## At1g29880, Glycine--tRNA ligase, mitochondrial 1 in Arabidopsis thaliana [O23627]

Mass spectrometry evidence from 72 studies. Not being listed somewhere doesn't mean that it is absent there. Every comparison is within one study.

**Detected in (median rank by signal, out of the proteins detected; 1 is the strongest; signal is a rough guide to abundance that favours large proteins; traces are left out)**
  leaf epidermis (Arabidopsis thaliana with Fusarium graminearum)	rank 130 of 3600 (1 study)
  leaf epidermis	rank 130 of 3700 (1 study)
  whole plant	rank 280 of 4600 (5 studies, 230 to 2800)
  root	rank 390 of 5700 (6 studies, 160 to 940)
  shoot	rank 360 of 4400 (5 studies, 170 to 870)
  seedling	rank 440 of 3900 (20 studies, middle half 290 to 660)
  mature pollen	rank 530 of 3700 (1 study)
  cell suspension culture	rank 620 of 4800 (1 study)
  seedling (Arabidopsis thaliana with Actinacidiphila bryophytorum)	rank 440 of 2400 (1 study)
  rosette	rank 490 of 2500 (5 studies, 290 to 600)
  seedling (Arabidopsis thaliana with Actinacidiphila cocklensis)	rank 490 of 2400 (1 study)
  cultured cells	rank 640 of 3500 (3 studies, 450 to 1000)
  seed	rank 410 of 1400 (3 studies, 320 to 580)
  leaf	rank 550 of 2100 (17 studies, middle half 420 to 610)
  leaf trichomes	rank 500 of 940 (1 study)
  dry seed	rank 900 of 2800 (1 study)
  embryo	rank 950 of 1900 (1 study)

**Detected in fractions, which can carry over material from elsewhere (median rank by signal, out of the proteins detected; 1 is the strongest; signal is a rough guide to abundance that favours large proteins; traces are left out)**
  leaf, ammonium sulfate fraction	rank 45 of 1300 (1 study)
  cotyledon, soluble fraction	rank 110 of 1800 (1 study)
  leaf, soluble fraction	rank 270 of 2000 (2 studies, 77 to 460)
  cell suspension culture, soluble fraction	rank 650 of 6000 (1 study)
  hypocotyl, cytosol	rank 520 of 2900 (1 study)
  leaf, membranes	rank 580 of 2600 (1 study)
  seed, monosomes	rank 1100 of 6300 (1 study)
  inflorescence, nuclei-enriched extract	rank 920 of 3200 (1 study)
  seed, polysomes	rank 1300 of 5300 (1 study)
  chloroplasts	rank 1100 of 3700 (1 study)

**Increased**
  simultaneous copper and iron deficiency vs control [rosette leaves of hydroponically grown Arabidopsis thaliana Col-0 plants]: 1.7x (n=4)
  cold acclimation vs non-acclimated [apoplastic cell wall-associated proteins extracted with CaCl2 from rosettes of Arabidopsis thaliana accession Col-0]: 1.6x (n=4)
  Cvi-0 vs Col-0, imbibed seeds, monosomal fraction [seeds of Arabidopsis thaliana accession Cvi-0 vs seeds of Arabidopsis thaliana accession Col-0]: 1.9x (n=3)

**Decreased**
  72 h vs 48 h after imbibition [seeds of Arabidopsis thaliana Col-0]: 1.6x (n=3)